## Rattus norvegicus Alpha-enolase (Eno1)

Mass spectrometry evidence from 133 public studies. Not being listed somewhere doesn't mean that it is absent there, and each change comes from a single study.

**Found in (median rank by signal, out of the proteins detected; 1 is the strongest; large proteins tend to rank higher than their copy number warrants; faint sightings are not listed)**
INS-1 cells; rank 3 of 5000 (1 study)
medial prefrontal cortex; rank 5 of 4500 (1 study)
retina; rank 2 of 520 (2 studies, 1 to 3)
thymus; rank 7 of 3800 (1 study)
INS-1E cells; rank 14 of 6300 (2 studies, 9 to 20)
INS-1 832/13 cells; rank 12 of 3200 (1 study)
cardiomyocytes; rank 14 of 3500 (4 studies, 7 to 25)
ependymal cells; rank 9 of 1100 (1 study)
visual cortex; rank 12 of 1900 (1 study)
NR8383 cells; rank 18 of 3700 (2 studies)
neurointermediate lobe of pituitary; rank 27 of 7800 (1 study)
frontal cortex; rank 28 of 5800 (2 studies, 15 to 40)
C6 cells; rank 12 of 1100 (2 studies, 5 to 19)
cortical neurons; rank 22 of 3300 (2 studies, 16 to 27)
Sertoli cells; rank 25 of 4400 (1 study)
spinal dorsal horn; rank 16 of 1700 (1 study)
PC12 cells; rank 25 of 3600 (3 studies, 16 to 42)
brain; rank 24 of 3200 (9 studies, middle half 19 to 31)
kidney; rank 27 of 4000 (6 studies, 1 to 36)
heart ventricle; rank 20 of 2100 (1 study)
hippocampus; rank 28 of 4000 (11 studies, middle half 22 to 34)
nucleus accumbens; rank 36 of 5900 (2 studies, 21 to 50)
cardiac fibroblasts; rank 29 of 2800 (1 study)
trigeminal ganglion; rank 40 of 4800 (1 study)
neocortex; rank 33 of 3300 (1 study)
cultured neuronal cells; rank 47 of 6300 (1 study)
astrocytes; rank 28 of 2200 (2 studies, 20 to 37)
medial amygdala; rank 41 of 4500 (1 study)
spinal cord; rank 46 of 5500 (4 studies, 33 to 66)
spleen; rank 32 of 2600 (1 study)
NR8383 macrophages; rank 24 of 1300 (1 study)
lateral septum; rank 41 of 3800 (1 study)
cardiomyocyte-neuron co-culture; rank 35 of 2500 (1 study)
kidney tubules; rank 55 of 5900 (1 study)
liver microtissues; rank 22 of 880 (1 study)
heart primordium; rank 66 of 7200 (1 study)
bone marrow mesenchymal stromal cells; rank 73 of 7300 (1 study)
primitive heart tube; rank 77 of 7100 (1 study)
RCS cells; rank 53 of 3400 (1 study)
testis; rank 52 of 3000 (4 studies, 33 to 72)
ovary; rank 48 of 2400 (1 study)
cochlea; rank 46 of 2000 (1 study)
spermatocytes; rank 69 of 4300 (1 study)
liver; rank 58 of 3000 (14 studies, middle half 47 to 78)
skin; rank 32 of 780 (1 study)
lung; rank 84 of 5100 (3 studies, 74 to 180)
colon; rank 54 of 1800 (1 study)
spermatids; rank 83 of 4200 (1 study)
heart left ventricle; rank 79 of 3100 (4 studies, 40 to 180)
primary hepatocytes; rank 67 of 2200 (1 study)
skeletal muscle; rank 74 of 2600 (2 studies, 48 to 100)
glomerulus; rank 120 of 6200 (1 study)
heart; rank 77 of 2100 (13 studies, middle half 52 to 92)
urine; rank 81 of 1900 (1 study)
gastrocnemius muscle; rank 38 of 400 (1 study)
saliva; rank 36 of 360 (1 study)
plantaris muscle; rank 64 of 1100 (1 study)
cerebral cortex; rank 120 of 3900 (1 study)
prostate; rank 130 of 3900 (1 study)
muscle; rank 80 of 1400 (1 study)
submandibular gland; rank 170 of 4700 (1 study)
right ventricle; rank 86 of 1000 (1 study)
bronchoalveolar lavage fluid; rank 61 of 470 (1 study)
atrial cardiomyocytes; rank 190 of 4400 (1 study)
R28 cells; rank 230 of 4200 (1 study)
periodontal ligament; rank 55 of 190 (1 study)
cerebellar white matter; rank 350 of 4900 (1 study)
tibialis anterior muscle; rank 160 of 640 (1 study)
blood; rank 250 of 1400 (1 study)
oligodendrocyte precursor cells; rank 400 of 3400 (1 study)
cerebellum molecular layer; rank 500 of 5100 (1 study)
cerebrospinal fluid; rank 280 of 730 (2 studies, 150 to 410)

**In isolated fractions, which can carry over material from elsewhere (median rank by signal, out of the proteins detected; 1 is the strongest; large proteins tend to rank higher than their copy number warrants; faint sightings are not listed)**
prefrontal cortex, cytosol; rank 3 of 1200 (2 studies)
prefrontal cortex, synaptosol; rank 3 of 850 (1 study)
juxtamedullary renal cortex, depleted of abundant proteins; rank 4 of 1500 (1 study)
outer renal cortex, depleted of abundant proteins; rank 5 of 1500 (1 study)
INS-1E cells, cytoplasm; rank 13 of 6800 (1 study)
NR8383 cells, culture medium; rank 6 of 450 (1 study)
NR8383 macrophages, culture medium; rank 8 of 540 (1 study)
prefrontal cortex, non-synaptic mitochondria; rank 11 of 960 (1 study)
C6 cells, culture medium; rank 10 of 630 (1 study)
hippocampus, synaptoneurosomes; rank 29 of 3800 (1 study)
frontal cortex, synaptosomes; rank 39 of 6700 (1 study)
neonatal ventricular myocytes, culture medium; rank 15 of 620 (1 study)
cultured neurons, membranes; rank 31 of 2300 (1 study)
striatum, membranes; rank 33 of 2400 (1 study)
prefrontal cortex, synaptosomes; rank 40 of 1800 (1 study)
cultured neuronal cells, culture medium; rank 54 of 2900 (1 study)
hippocampus, synaptosomes; rank 54 of 2100 (1 study)
PC12 cells, culture medium; rank 52 of 1600 (2 studies, 45 to 59)
primary hepatocytes, culture medium; rank 72 of 720 (1 study)
cardiomyocytes, membranes and myofilaments; rank 110 of 1500 (1 study)
L6 myoblasts, membranes; rank 250 of 6200 (1 study)
urine, extracellular vesicles; rank 64 of 410 (1 study)
heart, mitochondria; rank 92 of 790 (1 study)
spleen, extracellular matrix extract; rank 130 of 480 (1 study)
right ventricle, mitochondria; rank 300 of 2500 (1 study)
spermatids, manchette; rank 290 of 1700 (1 study)
INS-1E cells, nucleus; rank 1000 of 9300 (1 study)
brain, synaptic vesicles; rank 600 of 2300 (2 studies, 360 to 830)
liver, microsomes; rank 940 of 5400 (1 study)
NCI-H358 cells in decellularized lung scaffold, extracellular matrix extract (Homo sapiens with Rattus norvegicus); rank 760 of 3000 (1 study)

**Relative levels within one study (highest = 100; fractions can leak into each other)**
kidney 100, brain 67, heart 67, skeletal muscle 62, down to lung 17
kidney 100, skeletal muscle 45, testis 31, lung 16
kidney 100, brain 65, liver 35, testis 28
fractions of INS-1E cells: cytoplasm 100, whole 31, nucleus 1, membranes 1

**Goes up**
3 days of differentiation vs undifferentiated myoblasts — membrane-enriched fraction of rat L6 myoblast cell line differentiated into myotubes — 1.4-fold (n=3)
7-day myotubes vs undifferentiated myoblasts — membrane-enriched fraction of rat L6 myoblast cell line differentiated into myotubes — 2.5-fold (n=3)
ZSF1 obese HFpEF vs WKY control — liver of rats — 1.6-fold (n=5)
morphine (10 mg/kg daily, 10 days) vs saline control — liver microsomal fraction of adult male Wistar rats — 1.6-fold (n=3)

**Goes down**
Rbm20 knockout vs wild type — ventricular heart tissue of 3-week-old rats — 1.5-fold (n=8)

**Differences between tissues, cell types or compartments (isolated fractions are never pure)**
synaptic vesicle fraction vs synaptosome fraction — Rattus norvegicus brain — 13-fold lower (n=3)
brain vs liver — Rattus norvegicus — 1.7-fold higher (n=3)
C6 glioma cells vs astrocytes — Rattus norvegicus — 2.1-fold higher (n=11)
cardiac fibroblasts vs cardiomyocytes — Rattus norvegicus — 1.6-fold lower (n=3)
cytoplasm vs total lysate — Rattus norvegicus INS-1E cells — 2-fold higher (n=3)
membrane fraction vs total lysate — Rattus norvegicus INS-1E cells — 65-fold lower (n=3)
nucleus vs total lysate — Rattus norvegicus INS-1E cells — 39-fold lower (n=3)
kidney vs lung — Rattus norvegicus — 6.5-fold higher (n=8, technical repeats)
kidney vs liver — Rattus norvegicus — 2.7-fold higher (n=3)
tubules vs glomeruli, after ex vivo perifusion — Rattus norvegicus — 2.6-fold higher (n=3)
lung vs kidney — Rattus norvegicus — 6.5-fold lower (n=4)
skeletal muscle vs liver, both fresh frozen — Rattus norvegicus — 1.5-fold higher (n=4)
leg muscle vs kidney — Rattus norvegicus — 2-fold lower (n=4)
testis vs kidney — Rattus norvegicus — 3.1-fold lower (n=4)